**TAPBP Tapasin in Canis lupus**

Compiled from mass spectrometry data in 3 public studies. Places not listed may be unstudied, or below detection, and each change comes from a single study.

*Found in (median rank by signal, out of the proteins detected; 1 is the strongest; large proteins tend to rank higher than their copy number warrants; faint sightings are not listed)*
- mammary tumor	no. 510 of 2000 (1 study)
- endothelial colony-forming cells	no. 1500 of 7200 (1 study)

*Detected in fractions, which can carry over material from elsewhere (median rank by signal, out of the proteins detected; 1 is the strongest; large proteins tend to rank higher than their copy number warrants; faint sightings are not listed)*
- jejunum, mucus	no. 930 of 3500 (1 study)